# ORAOV1 Oral cancer-overexpressed protein 1, Homo sapiens

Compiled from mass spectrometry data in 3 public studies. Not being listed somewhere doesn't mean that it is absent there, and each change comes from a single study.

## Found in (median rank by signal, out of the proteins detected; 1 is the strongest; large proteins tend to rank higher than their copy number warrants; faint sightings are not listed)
  LM2 cells | no. 4100 of 7100 (1 study)

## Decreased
  human Ff-I01 iPSCs differentiated into hepatocyte-like cells in 2D culture | day 7 of differentiation vs day 0 iPSCs | 2.4-fold (n=3)
  human Ff-I01 iPSCs differentiated into hepatocyte-like cells in 2D culture | day 9 of differentiation vs day 0 iPSCs | 2.1-fold (n=3)
  human Ff-I01 iPSCs differentiated into hepatocyte-like cells in 2D culture | day 11 of differentiation vs day 0 iPSCs | 3.9-fold (n=3)
  human Ff-I01 iPSCs differentiated into hepatocyte-like cells in 2D culture | day 13 of differentiation vs day 0 iPSCs | 6.4-fold (n=3); this study has 2 more such comparisons

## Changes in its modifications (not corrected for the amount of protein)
  S61 phosphorylation (H3BPK6): human PANC-1 pancreatic carcinoma cells | vvDD-IL2 vaccinia virus infection vs mock | 1.4-fold higher (n=4)